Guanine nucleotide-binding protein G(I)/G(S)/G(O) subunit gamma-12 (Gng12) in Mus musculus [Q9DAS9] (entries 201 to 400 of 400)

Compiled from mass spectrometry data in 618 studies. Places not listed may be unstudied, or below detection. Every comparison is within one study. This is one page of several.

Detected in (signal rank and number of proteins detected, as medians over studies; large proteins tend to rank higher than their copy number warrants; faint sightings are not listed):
• RAW264.7 cells | #2200 of 5300 (3 studies, 1800 to 3200)
• small cell lung cancer cells | #2300 of 5700 (1 study)
• lung tumor | #2100 of 5000 (2 studies, 1600 to 2600)
• spermatocytes | #2500 of 7000 (1 study)
• peritoneal mast cells | #2100 of 4700 (1 study)
• lens fiber cells | #1500 of 2300 (1 study)
• rectus femoris muscle | #1600 of 2700 (1 study)
• peritoneal exudate cells | #2100 of 4700 (1 study)
• diaphragm | #2400 of 6100 (1 study)
• heart infarct border zone | #1700 of 2900 (1 study)
• testis | #2400 of 5900 (7 studies, 750 to 3000)
• γδT17 cells | #2500 of 6100 (1 study)
• embryo | #2300 of 5400 (2 studies, 2100 to 2600)
• retina | #2100 of 4500 (9 studies, middle half 1800 to 2600)
• osteoclasts | #1900 of 3400 (1 study)
• muscle-tendon junction | #1900 of 3400 (1 study)
• 3T3-L1 adipocytes | #1800 of 3000 (1 study)
• blood progenitor cells | #3100 of 8300 (1 study)
• embryonic stem cells | #2500 of 5300 (5 studies, 740 to 3300)
• blastocyst | #2400 of 4400 (3 studies, 1300 to 2400)
• spermatogonia | #3100 of 7300 (1 study)
• cortico-hippocampal neurons | #2200 of 3800 (1 study)
• CD4+ T cells | #3100 of 7100 (5 studies, 1400 to 4200)
• peripheral nerve | #2000 of 2900 (1 study)
• J774A.1 cells | #2800 of 5900 (1 study)
• synovial fluid cells | #2100 of 3100 (1 study)
• CD8+ T cells | #3000 of 6600 (7 studies, 1300 to 4500)
• forepaw | #2200 of 3500 (1 study)
• glomerular endothelial cells | #2400 of 4000 (1 study)
• round spermatids | #3000 of 6100 (2 studies, 2100 to 3900)
• B16 cells | #2900 of 5600 (1 study)
• iKras PDAC cells | #2800 of 5100 (1 study)
• LLC cells | #3000 of 5500 (1 study)
• lung neutrophils | #2500 of 3800 (1 study)
• mammary xenograft tumor (Homo sapiens with Mus musculus) | #3700 of 8100 (1 study)
• spinal cord neural stem cells | #3000 of 5400 (1 study)
• B16-F10 cells | #3600 of 7400 (1 study)
• primary myoblasts | #3000 of 5000 (2 studies, 2400 to 3600)
• alveolar type 2 cells | #2600 of 3700 (1 study)
• T cells | #3800 of 7400 (1 study)
• Pfa1 cells | #2800 of 4100 (1 study)
• neuroblastoma tumor | #4200 of 8200 (2 studies, 3700 to 4700)
• Th2 cells | #3900 of 7200 (1 study)
• head | #3600 of 5800 (1 study)
• gastruloids | #3700 of 5500 (1 study)
• cortical astrocytes | #4100 of 6500 (1 study)
• E0771 cells | #4000 of 6000 (1 study)
• cytotoxic T cells | #4300 of 6800 (3 studies, 3400 to 4400)
• lymph node T cells | #4400 of 7000 (1 study)
• adipose tissue | #4500 of 6500 (1 study)
• ML-1 cells | #4800 of 7100 (1 study)
• IMG microglial cells | #5200 of 8100 (1 study)
• podocytes | #5100 of 7400 (1 study)
• kidney glomerulus | #5900 of 8800 (1 study)

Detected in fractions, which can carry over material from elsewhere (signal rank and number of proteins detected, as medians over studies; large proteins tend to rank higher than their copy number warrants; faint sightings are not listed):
• E0771 LM2 cells, plasma membrane | #39 of 3300 (1 study)
• hepatic stellate cells, membranes | #78 of 3900 (1 study)
• mesothelial cells, membranes | #140 of 6000 (1 study)
• lung, extracellular vesicles | #92 of 2600 (1 study)
• small intestinal epithelial cells, membranes | #150 of 6400 (1 study)
• bone marrow, membranes | #230 of 8500 (1 study)
• spinal cord, insoluble fraction | #180 of 3800 (1 study)
• brain, myelin | #78 of 600 (4 studies, 68 to 80)
• brain and spinal cord, myelin | #250 of 4400 (1 study)
• brain endothelial cells, extracellular vesicles | #310 of 4900 (1 study)
• heart, membranes | #250 of 2700 (1 study)
• B16-F10 cells, extracellular vesicles | #190 of 1400 (2 studies, 120 to 260)
• TKE2 cells, extracellular vesicles | #200 of 1200 (1 study)
• sciatic nerve, myelin | #180 of 1000 (1 study)
• hippocampus, synaptic membranes | #310 of 2900 (1 study)
• striatum, synaptic membranes | #300 of 2700 (2 studies, 230 to 380)
• B16-F1 cells, extracellular vesicles | #230 of 1500 (1 study)
• MC3T3-E1 cells, matrix vesicles | #260 of 1600 (1 study)
• bone marrow-derived dendritic cells, phagosomes | #310 of 2300 (1 study)
• prefrontal cortex, synaptic membranes | #370 of 3100 (1 study)
• cerebellum, synaptic membranes | #380 of 3000 (1 study)
• cerebral cortex, synaptosomes | #630 of 8100 (1 study)
• B16-F1R2 cells, extracellular vesicles | #290 of 1500 (1 study)
• splenic dendritic cells, plasma membrane | #300 of 1400 (1 study)
• brain, extracellular vesicles | #510 of 3700 (1 study)
• brain, synaptoneurosomes | #550 of 4300 (1 study)
• gonadal white adipocytes, culture medium | #720 of 6900 (1 study)
• RAW264.7 cells, phagosomes | #480 of 2800 (1 study)
• hippocampus, synaptosomes | #600 of 4000 (4 studies, 480 to 640)
• brain microvessels, microvascular fragments | #1000 of 9100 (1 study)
• cerebral cortex, synaptoneurosomes | #540 of 2300 (1 study)
• striatum, synaptosomes | #1100 of 7800 (1 study)
• inferior colliculus, synaptosome-enriched P2 fraction | #1000 of 4700 (1 study)
• skeletal muscle, soluble fraction | #820 of 3100 (1 study)
• dermal microvascular endothelial cells, extracellular vesicles | #870 of 3300 (1 study)
• hippocampus, cytosol | #1400 of 7800 (1 study)
• lung, nuclear extract | #1300 of 7400 (1 study)
• kidney, nuclear extract | #1400 of 7200 (1 study)
• bone marrow, cytoplasm | #1400 of 7300 (1 study)
• cerebral cortex, cytosol | #1500 of 8200 (1 study)
• brain, synaptic vesicles | #920 of 3100 (1 study)

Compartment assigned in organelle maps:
• plasma membrane | cortical neurons, liver

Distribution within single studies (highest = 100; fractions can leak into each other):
• left ventricle 100, right ventricle 90, right atrium 27, left atrium 22
• kidney 100, lung 35
• MII oocytes 100, late 2-cell embryo 78, late 1-cell embryo 72, 4-cell embryo 71, down to blastocyst 38
• brain 100, kidney 98, liver 29
• kidney 100, stomach 91, lung 85, brain 83, down to skeletal muscle 24
• sciatic nerve 100, dorsal root ganglion 92, dorsal spinal cord 26, paw skin 18
• septum 100, tectum 84, striatum 83, cerebellum 69, down to olfactory bulb 38

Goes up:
• Lactobacillus reuteri lysate vs untreated, day 8 of differentiation, in 3T3-L1 adipocytes differentiated in culture: 1.7x (n=4)
• activated vs naive, in primary B cells from mouse lymph nodes: quantified only in Activated control (n=3)
• anti-CD40 (40 h) vs naive, in B cells purified from lymph nodes of adult C57BL/6 mice: quantified only in CD40 (n=3)
• anti-CD40 + IL-4 (40 h) vs naive, in B cells purified from lymph nodes of adult C57BL/6 mice: quantified only in CD40 + IL-4 (n=3)
• anti-IgM (40 h) vs naive, in B cells purified from lymph nodes of adult C57BL/6 mice: quantified only in IgM (n=3)
• anti-IgM + anti-CD40 (40 h) vs naive, in B cells purified from lymph nodes of adult C57BL/6 mice: quantified only in IgM + CD40 (n=3); this study has 2 more such comparisons
• Lamp2a knockout vs wild type, in cortex and hippocampus of mouse brain: 1.6x (n=3)
• 4 weeks vs 1 week of age, in brain of C57BL/6J mice: 2.7x (n=9)
• CD3/CD28 stimulation for 48 h vs not stimulated, Foxk1 knockout, in CD8+ T cells from wild-type mice: 1.9x (n=4)
• treated vs untreated, in distal colon of mice: 1.5x (n=8)
• CYLD-deficient vs wild-type, day 3 of reprogramming, in mouse embryonic fibroblasts and early iPSC colonies during reprogramming with Yamanaka factors: 1.9x (n=3)
• CYLD-deficient vs wild-type, day 4 of reprogramming, in mouse embryonic fibroblasts and early iPSC colonies during reprogramming with Yamanaka factors: 1.7x (n=3)
• 2iL to serum/LIF for 1 day vs 2iL, in mouse E14Tg2a embryonic stem cells: quantified only in SL day 1 (n=3)
• 120 h vs 0 h, in mouse embryonic stem cell-derived gastruloids: 1.9x (n=3)
• Barth syndrome model vs wild type, both given solvent, in heart tissue of mice: 2.6x (n=3)
• Rbm20-R636Q homozygous (DCM) vs wild type, both given PBS, in hearts of mice: 1.4x (n=4)
• day 4 neutrophils vs day 0 progenitors, control cells, in neutrophils differentiated from mouse Hoxb8 cells for 4 days vs mouse Hoxb8 cell-derived progenitors, before differentiation: 1.9x (n=3)
• LPS (24 h) vs untreated, in immortalized mouse macrophages (wild type): 2.1x (n=3)
• LPS (24 h) vs untreated, in MARCKS knockout cells, in immortalized mouse macrophages with CRISPR MARCKS knockout: 1.9x (n=3)
• differentiated enterocyte-like state (Wnt inhibition with IWP-2) vs crypt-like state (Wnt stimulation with CHIR99021), in mini-gut organoids grown from mouse Lgr5+ intestinal stem cells in Matrigel: 1.8x (n=3)
• differentiated (Wnt inhibition, IWP-2) vs crypt-like (Wnt stimulation, CHIR99021), in mini-gut organoids grown in Matrigel from mouse Lgr5+ intestinal stem cells: 1.8x (n=3)
• 4 weeks vs 1 week of age, in kidney of C57BL/6J mice: 1.7x (n=10)
• high-fat diet with ethanol in drinking water vs untreated, in peptidisc membrane protein library from liver of mice: 3.2x (n=3)
• 450 mOsm/l medium vs 350 mOsm/l control, both at 37 °C, in quiescent primary lung fibroblasts from mice, grown to confluence in culture: 1.4x (n=2)
• IL-4 vs untreated, in cultured primary mouse mast cells: 9.4x (n=4)
• IgE and IL-4 vs untreated, in cultured primary mouse mast cells: 9.2x (n=4)
• IL-4 and IL-33 vs untreated, in cultured primary mouse mast cells: 7.4x (n=4)
• IgE, IL-4 and IL-33 vs untreated, in cultured primary mouse mast cells: 4.6x (n=4)
• day 21 vs day 7 of osteogenic differentiation, in matrix vesicles isolated from extracellular matrix of MC3T3-E1 mouse osteoblast cultures: 3x (n=3)
• postnatal day 5 vs day 2, in oocytes isolated from mouse ovaries: 3.1x (n=6)
• postnatal day 10 vs day 5, in oocytes isolated from mouse ovaries: 1.6x (n=6)
• 24 h 2D culture of primary hepatocytes vs whole liver, in primary hepatocytes isolated from liver of adult male C57BL/6NTac mice and 2D-cultured vs liver of adult male C57BL/6NTac mice: 1.6x (n=8)
• hormone pellet (8 weeks) vs untreated, in prostate tissue of mice: 2x (n=7)
• smooth muscle-specific LRP1 knockout vs wild type, in superior mesenteric artery of 14-week-old mice: 1.8x (n=4)
• hypoxia vs normoxia, wild type, in murine T cells: 1.7x (n=4)
• NHWD870 (4 mg/kg, 3 weeks) vs untreated, in testis of six-week-old male C57 mice: 1.4x (n=3)

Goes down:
• low-quality vs standard-quality feeder layer, medium at 6 h, in conditioned medium of lethally irradiated mouse 3T3-J2 fibroblast feeder cells: 2.8x (n=3)
• low-quality vs standard-quality feeder layer, medium at 16 h, in conditioned medium of lethally irradiated mouse 3T3-J2 fibroblast feeder cells: 1.8x (n=3)
• angiotensin II infusion vs saline, in aorta segments of adult male Apoe-/- mice: 1.6x (n=48)
• rapamycin vs no rapamycin, both with anti-IgM + anti-CD40 + IL-4, in primary B cells from mouse lymph nodes, activated in culture: 2.7x (n=3)
• blastocyst vs full-grown oocyte, in blastocysts from C57BL/6J female x PWK/PhJ male mice, cultured in vitro from 8-cell embryos vs full-grown oocytes of C57BL/6J female mice: 7.5x (n=2)
• Compound 27 Elovl1 inhibitor (5 days) vs vehicle, in cytoplasmic fraction of bone marrow cells from INR leukemic mice co-cultured with bone marrow endothelial cells: 1.5x (n=3)
• CD3/CD28 activation for 24 h vs non-stimulated, empty vector, in primary CD4+ T cells from mice transduced with an empty vector: 1.5x (n=4)
• CD3/CD28 activation for 48 h vs non-stimulated, empty vector, in primary CD4+ T cells from mice transduced with an empty vector: 1.8x (n=4)
• wild-type C. rodentium-attached cells (6 dpi) vs uninfected, in EpCAM+ colonic epithelial cells sorted from distal colon of C57BL/6 mice: 1.4x (n=3)
• CRM12 C. rodentium-attached cells (6 dpi) vs uninfected, in EpCAM+ colonic epithelial cells sorted from distal colon of C57BL/6 mice: 1.3x (n=3)
• 72 h vs 0 h, in mouse embryonic stem cell-derived gastruloids: 1.8x (n=3)
• 48 h vs 0 h, in mouse embryonic stem cell-derived gastruloids: 2.4x (n=3)
• high-fat diet-induced obesity vs chow-fed control, in inguinal white adipose tissue of adult male C57BL/6J mice: 2.8x (n=5)
• wild-type Citrobacter rodentium infection vs uninfected, in intestinal epithelial cells isolated from the colon of mice: 1.5x (n=2)
• unilateral ureteral obstruction vs sham operation, in kidney of adult mice: 1.7x (n=5)
• AML1-ETO-driven vs MLL-AF9-driven leukemia, in leukemia stem cell-enriched GFP+Kit+ bone marrow cells from mice transplanted with LSK cells transduced with an oncogene: 6.3x (n=4)
• NPLC0393 vs no NPLC0393, both with CCl4, in liver of male C57BL/6 mice: 1.6x (n=3)
• high-fat diet vs low-fat diet, in liver of mice: 1.7x (n=5)
• bleomycin vs saline, in Vcan heterozygous mice, in lung tissue of mice: 3.1x (n=3)
• IgE and IL-33 vs untreated, in cultured primary mouse mast cells: 2x (n=4)
• beta-cell Vps41 knockout vs floxed control, in pancreatic islets of female mice: 1.9x (n=3)
• LPS vs untreated, in ROSA control knockout cells, in RAW264.7-Dox-Cas9 mouse macrophage cells with Cas9 induced by doxycycline: 1.9x (n=3)
• pathogenic Th2 (TSLP + anti-GITR) vs classical Th2 polarisation, in HDAC1 knockout cells, in in vitro polarised CD4+ T cells from spleen and lymph nodes of mice: 1.6x (n=4)

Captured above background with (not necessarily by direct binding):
• astrocyte TurboID endfoot pull-down vs tdTomato control pull-down, both LPS-injected, in streptavidin pull-downs of biotinylated proteins from isolated cortical blood vessels of adult mice with astrocyte-specific AAV expression: quantified only in TurboID LPS (n=3)
• HDAC6 pull-down in wild-type vs HDAC6 knockout cells, both infected with influenza A virus, in anti-HDAC6 pull-downs from mouse fibroblast cells: 11x (n=3)
• FLAG knock-in pull-down vs control pull-down, in anti-FLAG pull-downs from testis of adult mice: quantified only in FLAG knock-in (n=2)

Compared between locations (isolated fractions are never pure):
• brain capillary fraction vs whole brain lysate, in Mus musculus: 1.6x higher (n=4)
• dorsal spinal cord vs dorsal root ganglia, in Mus musculus: 3.2x lower (n=6)
• heart vs skeletal muscle, in Mus musculus: 2.4x lower (n=4)
• kidney vs liver, ZT4, in Mus musculus nuclear extract: 4.9x higher (n=3)
• kidney vs liver, ZT7, in Mus musculus nuclear extract: 4.1x higher (n=3)
• kidney vs liver, ZT10, in Mus musculus nuclear extract: 2.6x higher (n=3)
• left atrium vs left ventricle, in heart tissue of mice: 4.3x lower (n=3)
• Lgr5-high cells vs Lgr5-low cells, in Mus musculus: 3.5x lower (n=12)
• liver vs brain, in Mus musculus: 3.5x lower (n=2)
• lung vs kidney, in Mus musculus: 2.7x lower (n=3)
• lung vs liver, in Mus musculus membranes: 7.8x higher (n=3)
• lung vs liver, ZT7, in Mus musculus nuclear extract: 7.1x higher (n=3)
• lung vs liver, ZT10, in Mus musculus nuclear extract: 3.3x higher (n=3)
• pDC vs cDC1, in Mus musculus: 2.4x lower (n=4)
• pDC vs cDC2, in Mus musculus: 2.8x higher (n=4)
• right atrium vs right ventricle, in heart tissue of mice: 3.4x lower (n=3)
• epithelial cell-enriched fraction vs whole jejunum tissue, in Mus musculus: 1.5x higher (n=9)

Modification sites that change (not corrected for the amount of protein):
• S10 phosphorylation (Q9DAS9): chronic insulin vs untreated, both insulin-stimulated, in mouse 3T3-L1 adipocytes differentiated in culture: 1.7x higher (n=4)
• S10 phosphorylation (Q9DAS9): dexamethasone vs untreated, both insulin-stimulated, in mouse 3T3-L1 adipocytes differentiated in culture: 2.1x higher (n=4)
• S10 phosphorylation (Q9DAS9): TNF vs untreated, both insulin-stimulated, in mouse 3T3-L1 adipocytes differentiated in culture: 2.5x higher (n=4)
• S10 phosphorylation (Q9DAS9): JAK2 V617F vs wild-type JAK2, both untreated, in mouse Ba/F3 pro-B cells expressing JAK2: 1.8x lower (n=4)
• S10 phosphorylation (Q9DAS9): quizartinib (24 h) vs untreated, in mouse Ba/F3 cells expressing FLT3-ITD with the insertion in the juxtamembrane domain: 1.9x higher (n=4)
• S10 phosphorylation (Q9DAS9): 32 °C vs 37 °C, both in 350 mOsm/l medium, in quiescent primary lung fibroblasts from mice, grown to confluence in culture: 1.8x lower (n=2)
• S26 phosphorylation (Q9DAS9): dexamethasone vs untreated, both insulin-stimulated, in mouse 3T3-L1 adipocytes differentiated in culture: 1.6x lower (n=4)
• S26 phosphorylation (Q9DAS9): TNF vs untreated, both insulin-stimulated, in mouse 3T3-L1 adipocytes differentiated in culture: 2.2x higher (n=4)
• S26 phosphorylation (Q9DAS9): dexamethasone vs untreated, both unstimulated, in mouse 3T3-L1 adipocytes differentiated in culture: 1.6x lower (n=4)
• S26 phosphorylation (Q9DAS9): TNF vs untreated, both unstimulated, in mouse 3T3-L1 adipocytes differentiated in culture: 2.1x higher (n=4)
• S26 phosphorylation (Q9DAS9): human ULK1 re-expression vs vector control, both starved in HBSS, in ULK1/ULK2 double knockout mouse embryonic fibroblasts: 4.1x higher (n=5)
• S26 phosphorylation (Q9DAS9): Fgfr2 lacking exon 18 overexpression vs GFP, in mouse NMuMG mammary epithelial cells stably expressing the indicated construct: 2.1x lower (n=4)
• S26 phosphorylation (Q9DAS9): Fgfr2 lacking exon 18 vs full-length Fgfr2, in mouse NMuMG mammary epithelial cells stably expressing the indicated construct: 1.7x lower (n=4)
• S49 phosphorylation (Q9DAS9): 450 mOsm/l medium vs 350 mOsm/l control, both at 37 °C, in quiescent primary lung fibroblasts from mice, grown to confluence in culture: 1.9x higher (n=2)
• S7 phosphorylation (Q9DAS9): TNF vs untreated, both insulin-stimulated, in mouse 3T3-L1 adipocytes differentiated in culture: 1.9x higher (n=4)
• S7 phosphorylation (Q9DAS9): TNF vs untreated, both unstimulated, in mouse 3T3-L1 adipocytes differentiated in culture: 2.1x higher (n=4)
• S7 phosphorylation (Q9DAS9): JAK2 V617F vs wild-type JAK2, both untreated, in mouse Ba/F3 pro-B cells expressing JAK2: 2.2x lower (n=4)
• T8 phosphorylation (Q9DAS9): norepinephrine (30 min) vs untreated, in isolated pancreatic islets of mice: 1.5x lower (n=3)